Mus musculus Wdr75 WD repeat-containing protein 75 [Q3U821]

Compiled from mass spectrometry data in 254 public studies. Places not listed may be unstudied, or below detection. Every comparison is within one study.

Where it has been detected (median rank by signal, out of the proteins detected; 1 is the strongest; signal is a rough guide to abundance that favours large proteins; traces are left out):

- LLC cells	#520 of 5500 (1 study)
- lymph node T cells	#780 of 7000 (1 study)
- ML-1 cells	#840 of 7000 (1 study)
- N9 microglia	#900 of 6300 (1 study)
- gastruloids	#820 of 5000 (1 study)
- muscle satellite cells	#650 of 2700 (1 study)
- spinal cord macrophages	#1200 of 8400 (1 study)
- blood progenitor cells	#1200 of 8300 (1 study)
- MH22a cells	#1100 of 6300 (1 study)
- T-cell blasts	#950 of 4100 (1 study)
- B16-F10 cells	#1300 of 7400 (1 study)
- immortalized macrophages	#1100 of 4900 (1 study)
- activated B cells	#1300 of 7800 (2 studies, 1300 to 1400)
- retinal progenitor cells	#1100 of 4700 (1 study)
- Neuro-2a cells	#1400 of 7200 (2 studies, 1300 to 1400)
- kidney medullary cells	#1000 of 4200 (1 study)
- NSC-34 cells	#1300 of 6300 (1 study)
- activated CD4+ T cells	#1200 of 4600 (2 studies, 1100 to 1200)
- embryonic stem cells	#1200 of 5000 (25 studies, middle half 920 to 1900)
- activated splenocytes	#1200 of 5000 (1 study)
- Ba/F3 cells	#1300 of 4900 (3 studies, 960 to 1400)
- pluripotent stem cells	#1500 of 7000 (1 study)
- embryo	#1400 of 5700 (1 study)
- anterior presomitic mesoderm	#1600 of 7500 (1 study)
- somites	#1600 of 7500 (1 study)
- cytotoxic T cells	#1500 of 6600 (5 studies, 1200 to 1700)
- E0771 cells	#1500 of 6000 (1 study)
- BV-2 cells	#1600 of 6200 (3 studies, 1100 to 2400)
- CD8+ T cells	#1700 of 6500 (14 studies, middle half 1300 to 2200)
- head	#1600 of 5800 (1 study)
- B16 cells	#1600 of 5600 (1 study)
- lineage-negative bone marrow cells	#1300 of 4000 (1 study)
- posterior presomitic mesoderm	#1800 of 7400 (1 study)
- IMG microglial cells	#1900 of 7700 (2 studies, 1600 to 2100)
- spermatocytes	#1800 of 7000 (1 study)
- B cells	#1800 of 6800 (2 studies, 1200 to 2400)
- spleen T cells	#1300 of 3300 (1 study)
- MutuDC cells	#1800 of 6400 (1 study)
- colon epithelium (Mus musculus with Citrobacter rodentium)	#1800 of 6300 (1 study)
- spleen B cells	#1800 of 5900 (2 studies, 1600 to 2000)
- colon epithelial cells	#1900 of 6800 (3 studies, 1600 to 4000)
- immortalized bone marrow-derived macrophages	#1700 of 5100 (3 studies, 1300 to 3400)
- preCFU-E bone marrow progenitors	#1600 of 4400 (1 study)
- Th2 cells	#2000 of 7200 (2 studies, 1500 to 2500)
- spermatogonia	#1800 of 5900 (2 studies, 1500 to 2200)
- Hepa 1-6 cells	#1900 of 6100 (2 studies, 1700 to 2100)
- T cells	#1900 of 6100 (3 studies, 1100 to 2400)
- pre-B cells	#1400 of 3100 (1 study)
- naive CD8+ T cells	#1700 of 4700 (2 studies, 1300 to 2100)
- Hoxb8 progenitor cells	#1700 of 4800 (1 study)
- pancreatic cancer organoids	#1900 of 5100 (1 study)
- CD4+ T cells	#2200 of 7100 (7 studies, 620 to 3200)
- Pfa1 cells	#1700 of 4100 (1 study)
- lung adenocarcinoma cells	#2000 of 5500 (1 study)
- intestinal organoids	#1900 of 4600 (1 study)
- embryonic fibroblasts	#2200 of 6400 (14 studies, middle half 1700 to 2700)
- tenocytes	#2200 of 6200 (1 study)
- hematopoietic progenitor cells	#2300 of 6600 (1 study)
- fibroblasts	#2300 of 6400 (2 studies, 1800 to 2800)
- primary myoblasts	#2100 of 5000 (2 studies, 1300 to 2900)
- Pfa1 embryonic fibroblasts	#1600 of 2800 (1 study)
- AML12 cells	#2200 of 5800 (2 studies, 2000 to 2500)
- mIMCD-3 cells	#2100 of 5100 (2 studies, 2000 to 2300)
- RAW264.7 cells	#2200 of 5300 (3 studies, 2000 to 4300)
- spinal cord neural stem cells	#2200 of 5400 (1 study)
- Y1 cells	#1800 of 3400 (1 study)
- Th17 cells	#2100 of 4600 (2 studies, 1300 to 2800)
- iKras PDAC cells	#2200 of 5100 (1 study)
- microglia	#2700 of 7200 (4 studies, 810 to 5300)
- bone marrow-derived macrophages	#2800 of 7800 (3 studies, 2500 to 4300)
- small cell lung cancer cells	#2400 of 5700 (1 study)
- Hoxb8-FL cells	#1600 of 2600 (1 study)
- fetal liver HSPCs	#2000 of 3800 (1 study)
- CLU177 cells	#2100 of 4100 (1 study)
- LM3 cells	#2500 of 5800 (1 study)
- hepatoma cells	#3100 of 8600 (1 study)
- AML cells	#2500 of 5600 (1 study)
- muscle stem cells	#2800 of 6900 (1 study)
- C2C12 cells	#2700 of 6100 (2 studies, 2400 to 3000)
- morula	#2300 of 4300 (2 studies, 1800 to 2700)
- NIH-3T3 cells	#2500 of 5300 (6 studies, 1700 to 3800)
- induced regulatory T cells	#2100 of 3800 (1 study)
- CGR8 cells	#2700 of 6000 (1 study)
- preMegE bone marrow progenitors	#2300 of 4200 (1 study)
- marginal zone B cells	#2500 of 4900 (1 study)
- splenic marginal zone B cells	#2500 of 4900 (1 study)
- spinal cord stem cell cultures	#2500 of 4900 (1 study)
- bone marrow pro/pre-B cells	#2300 of 4200 (1 study)
- ovary	#3200 of 7900 (1 study)
- γδT17 cells	#2800 of 6100 (1 study)
- embryo head	#3100 of 7400 (1 study)
- cortical astrocytes	#3000 of 6500 (1 study)
- blastocyst	#2500 of 4400 (3 studies, 1500 to 4000)
- neural stem cells	#2400 of 4000 (3 studies, 1400 to 3900)
- naive CD4+ T cells	#2400 of 4200 (2 studies, 2300 to 2600)
- hepatocytes	#3200 of 7100 (2 studies, 2500 to 3900)
- testis	#3600 of 8900 (2 studies, 3300 to 4000)
- osteoclasts	#2300 of 3400 (1 study)
- natural killer cells	#2700 of 4600 (2 studies, 2600 to 2700)
- pancreatic epithelial cells	#2900 of 5400 (1 study)
- GT1-7 cells	#2600 of 4200 (1 study)
- glomeruli	#4000 of 9700 (1 study)
- BMA3.1A7 cells	#3100 of 5500 (1 study)
- J774A.1 cells	#3300 of 5900 (1 study)
- lung fibroblasts	#3700 of 7100 (1 study)
- forebrain	#3800 of 7600 (1 study)
- lung	#3200 of 5400 (2 studies, 3000 to 3500)
- thymus	#3900 of 7900 (2 studies, 3800 to 4000)
- peritoneal exudate cells	#3100 of 4700 (1 study)
- neocortex	#3200 of 5100 (1 study)
- podocytes	#3900 of 7400 (1 study)
- cancer-associated fibroblasts	#3400 of 5500 (1 study)
- MEF cells	#3300 of 5100 (1 study)
- gastric epithelial cells	#3000 of 4400 (1 study)
- bEnd.3 cells	#3500 of 5600 (1 study)
- pancreatic cancer cells	#3900 of 7100 (1 study)
- bone marrow inflammatory monocytes	#3900 of 6700 (1 study)
- spleen	#4300 of 8100 (7 studies, 860 to 4600)
- MIN6 cells	#4400 of 8300 (1 study)
- splenic red pulp macrophages	#4000 of 6400 (1 study)
- liver	#4400 of 7600 (10 studies, middle half 3900 to 4700)
- astrocytes	#4000 of 6100 (1 study)
- round spermatids	#4300 of 7000 (1 study)
- small intestine	#4300 of 6900 (1 study)
- paw skin	#4400 of 6900 (2 studies, 4100 to 4700)
- colon	#5000 of 8800 (3 studies, 2600 to 5700)
- cortical neurons	#5000 of 8600 (1 study)
- pancreas	#4700 of 7400 (2 studies)
- intestinal epithelial cells	#4700 of 7300 (1 study)
- pancreatic islets	#5400 of 8500 (2 studies, 5000 to 5700)
- brain	#5400 of 8600 (2 studies, 3600 to 7200)
- primary neurons	#5600 of 9200 (1 study)
- kidney	#5500 of 8700 (2 studies, 4100 to 7000)
- kidney glomerulus	#5800 of 8800 (1 study)

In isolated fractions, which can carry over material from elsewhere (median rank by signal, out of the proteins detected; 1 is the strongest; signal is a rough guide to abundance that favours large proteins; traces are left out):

- pluripotent stem cells, chromatin	#300 of 5600 (1 study)
- embryonic stem cells, mitotic chromosomes	#260 of 3100 (1 study)
- embryonic stem cells, chromatin	#380 of 3900 (4 studies, 180 to 710)
- early differentiated embryonic stem cells, chromatin	#640 of 4200 (1 study)
- embryonic stem cells, nucleus	#690 of 4200 (3 studies, 100 to 1200)
- epiblast stem cells, chromatin	#730 of 4000 (1 study)
- embryonic stem cells, nuclear extract	#780 of 3800 (1 study)
- C2C12 cells, nucleus	#1100 of 5800 (1 study)
- stem cells, chromatin	#1300 of 4600 (1 study)

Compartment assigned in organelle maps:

- nucleus	RAW264.7 cells
- nuclear pore complex/nuclear	primary neurons

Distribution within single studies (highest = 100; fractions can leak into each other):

- BV-2 cells 100, microglia 26, cultured microglia 7
- fractions of neural stem cells: nucleus 100, whole 16, cytosol 10
- fractions of 4T1 cells: small extracellular vesicles 100, motile vesicles 46, 2800 g pellet 40, large extracellular vesicles 32, down to blebbisomes 30

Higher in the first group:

- LPS + IL-4 stimulation vs naive [primary B cells from mouse lymph nodes, activated in culture]: 4.2× (n=3)
- activated vs naive [primary B cells from mouse lymph nodes]: 3.4× (n=3)
- LPS and IL-4 (24 h) vs naive [CD19+ B cells sorted from lymph nodes of adult C57BL/6 mice]: 3× (n=3)
- anti-CD40 (40 h) vs naive [B cells purified from lymph nodes of adult C57BL/6 mice]: 1.7× (n=3)
- anti-CD40 + IL-4 (40 h) vs naive [B cells purified from lymph nodes of adult C57BL/6 mice]: 2.4× (n=3)
- anti-IgM (40 h) vs naive [B cells purified from lymph nodes of adult C57BL/6 mice]: 2.7× (n=3)
- anti-IgM + anti-CD40 (40 h) vs naive [B cells purified from lymph nodes of adult C57BL/6 mice]: 3.2× (n=3); this study has 2 more such comparisons
- blastocyst vs full-grown oocyte [blastocysts from C57BL/6J female x PWK/PhJ male mice, cultured in vitro from 8-cell embryos vs full-grown oocytes of C57BL/6J female mice]: quantified only in Blastocyst (n=2)
- leukemia with heterozygous mutant IL7R vs control pro/pre-B cells [sorted CD45-intermediate B220-intermediate IgM-negative pro- and pre-B cell precursors from bone marrow of mice]: 2.1× (n=3)
- leukemia with homozygous mutant IL7R vs control pro/pre-B cells [sorted CD45-intermediate B220-intermediate IgM-negative pro- and pre-B cell precursors from bone marrow of mice]: 2.2× (n=3)
- CD3/CD28 activation for 24 h vs non-stimulated, empty vector [primary CD4+ T cells from mice transduced with an empty vector]: 1.6× (n=4)
- CD3/CD28 activation for 48 h vs non-stimulated, empty vector [primary CD4+ T cells from mice transduced with an empty vector]: 1.6× (n=4)
- CD3/CD28 stimulation for 48 h vs not stimulated, Foxk1 knockout [CD8+ T cells from wild-type mice]: 1.8× (n=4)
- wild-type C. rodentium-attached cells (6 dpi) vs uninfected [EpCAM+ colonic epithelial cells sorted from distal colon of C57BL/6 mice]: 1.7× (n=3)
- CRM12 C. rodentium-attached cells (6 dpi) vs uninfected [EpCAM+ colonic epithelial cells sorted from distal colon of C57BL/6 mice]: 2× (n=3)
- CYLD-deficient vs wild-type, day 3 of reprogramming [mouse embryonic fibroblasts and early iPSC colonies during reprogramming with Yamanaka factors]: 1.9× (n=3)
- CYLD-deficient vs wild-type, day 4 of reprogramming [mouse embryonic fibroblasts and early iPSC colonies during reprogramming with Yamanaka factors]: 2.2× (n=3)
- day 3 vs day 0 of reprogramming, CYLD-deficient [mouse embryonic fibroblasts and early iPSC colonies during reprogramming with Yamanaka factors]: 1.9× (n=3)
- Kras G12D induction (doxycycline 24 h) vs uninduced [RNA-crosslinked protein interface fraction (OOPS) of mouse iKras pancreatic ductal adenocarcinoma cells]: 1.6× (n=6)
- wild-type Citrobacter rodentium infection vs uninfected [intestinal epithelial cells isolated from the colon of mice]: 1.7× (n=2)
- liver-specific Lonp1 knockout vs wild type [liver of mice]: 2.5× (n=3)
- low arginine vs normal arginine medium, both with DMSO [mouse MBEC4 brain microvascular endothelial cells]: 1.8× (n=3)
- low arginine vs normal arginine medium, both with GCN2iB [mouse MBEC4 brain microvascular endothelial cells]: 1.9× (n=3)
- osmotic stress (sucrose 450 mosm/L, 24 h) vs control medium, both Bpgm knockdown [mouse embryonic fibroblast (MEF) cells]: 1.6× (n=5)
- Ndufs4 knockout vs non-targeting control [allograft tumors of mouse melanoma cells grown in C57BL/6 mice]: 1.4× (n=4)
- 24 h activation with anti-CD3/CD28 vs resting, young mice [naive CD4+ T cells purified from spleens of mice]: 4× (n=3)
- valinomycin vs vehicle [mouse NIH-3T3 fibroblasts]: quantified only in Valinomycin (n=3)
- valinomycin with oleic acid vs valinomycin alone [mouse NIH-3T3 fibroblasts]: 3.6× (n=3)
- round spermatids vs late diplotene spermatocytes [sorted male germ cells from mouse testis]: 1.6× (n=3)

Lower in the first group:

- Myc knockout vs control [splenic follicular B cells from mice, sorted and activated in culture with anti-IgM and IL-4 for 24 h]: 2.6× (n=3)
- C. rodentium-attached vs non-attached cells, wild-type infection at 6 dpi [EpCAM+ colonic epithelial cells sorted from distal colon of C57BL/6 mice]: 1.9× (n=3)
- 2i + LIF medium vs serum + LIF medium [chromatin purified by SPACE from 46C mouse embryonic stem cells]: 1.7× (n=2)
- 50 nM rapamycin (40 h) vs DMSO in Ctu1 knockout cells [mouse EPP2 pancreatic cancer cells with doxycycline-induced Cas9]: 1.8× (n=5)
- 50 nM rapamycin (40 h) vs DMSO in Elp3 knockout cells [mouse EPP2 pancreatic cancer cells with doxycycline-induced Cas9]: 1.7× (n=5)
- day 4 neutrophils vs day 0 progenitors, control cells [neutrophils differentiated from mouse Hoxb8 cells for 4 days vs mouse Hoxb8 cell-derived progenitors, before differentiation]: 8.4× (n=3)
- differentiated enterocyte-like state (Wnt inhibition with IWP-2) vs crypt-like state (Wnt stimulation with CHIR99021) [mini-gut organoids grown from mouse Lgr5+ intestinal stem cells in Matrigel]: 3.9× (n=3)
- differentiated (Wnt inhibition, IWP-2) vs crypt-like (Wnt stimulation, CHIR99021) [mini-gut organoids grown in Matrigel from mouse Lgr5+ intestinal stem cells]: 4.4× (n=3)
- 4 weeks vs 1 week of age [kidney of C57BL/6J mice]: 2× (n=10)
- 450 mOsm/l medium vs 350 mOsm/l control, both at 37 °C [quiescent primary lung fibroblasts from mice, grown to confluence in culture]: 1.3× (n=2)
- IL-4 and IL-33 vs untreated [cultured primary mouse mast cells]: 2.3× (n=4)
- tirapazamine-resistant subline (kept in 5 µM tirapazamine) vs parental line [mouse MH22a hepatoma cells]: 1.3× (n=3)
- lean-mouse adipocyte EVs (ultracentrifugation) vs vehicle [SILAC heavy-labelled mouse MIN6 insulinoma cells]: 1.9× (n=4)
- E15.5 vs E14 [neocortex lysate of CD-1 mice]: 1.6× (n=3)
- postnatal day 5 vs day 2 [oocytes isolated from mouse ovaries]: 3.5× (n=6)
- ERK inhibitor (24 h) vs DMSO [primary myoblasts isolated from mouse gastrocnemius muscle and expanded in culture]: 2.1× (n=3)
- early diplotene vs late pachytene spermatocytes [sorted male germ cells from mouse testis]: 1.6× (n=3)

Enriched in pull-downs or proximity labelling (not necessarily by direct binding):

- EU-labelled vs no-EU control, 0 h of NANOG degradation [EU-RNA click-chemistry pull-downs from mouse embryonic stem cells]: quantified only in EU 0 h (n=3)
- HRP-coated E. coli phagosome labeling vs unlabeled E. coli control [phagosome lumen proximity-labeling pull-downs from immortalized mouse bone marrow-derived macrophages]: quantified only in HRP E. coli (n=3)
- BMAL1 pull-down vs control IgG [anti-BMAL1, anti-CLOCK and control IgG chromatin pull-downs from crosslinked nuclear extracts of lung of adult C57BL/6N mice]: quantified only in Lung BMAL1 (n=4)
- FLAG-Trnp1 pull-down vs untagged Trnp1 control [anti-FLAG pull-downs from nuclear extracts of mouse P19 cells expressing Trnp1]: 3.4× (n=3)
- EED pull-down from wild-type vs Eed knockout cells [anti-EED pull-downs from mouse trophoblast stem cells]: quantified only in wild type (n=3)

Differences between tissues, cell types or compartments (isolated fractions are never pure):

- nucleus vs whole cell input [mouse neural stem cells]: 6.1× higher (n=4)
- nucleus vs cytosol [mouse neural stem cells]: 10× higher (n=4)
- preCFU-E vs preMegE, both wild type [Mus musculus]: 2× higher (n=3)
- exosomes vs parental cell lysate [Mus musculus T-cell blasts]: 3.9× lower (n=3)

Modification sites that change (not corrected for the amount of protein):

- S778 and/or S781 phosphorylation (Q3U821): 450 mOsm/l medium vs 350 mOsm/l control, both at 37 °C [quiescent primary lung fibroblasts from mice, grown to confluence in culture]: 1.4× lower (n=2)
- Y824 phosphotyrosine (Q3U821): Fgfr2 lacking exon 18 vs full-length Fgfr2 [mouse NMuMG mammary epithelial cells stably expressing the indicated construct]: 2.4× higher (n=3)